**PE 16:1_19:0**

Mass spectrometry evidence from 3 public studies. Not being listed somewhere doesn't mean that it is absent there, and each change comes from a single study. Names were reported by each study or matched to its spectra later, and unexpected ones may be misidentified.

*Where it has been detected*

* right ventricle (Ovis aries)  2 studies
* bone (Homo sapiens)  1 study

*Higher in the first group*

* skeletonised bone after 219-872 days outdoors vs fresh bone before placement [anterior midshaft tibial cortical bone of human female body donors]: 45× (n=4)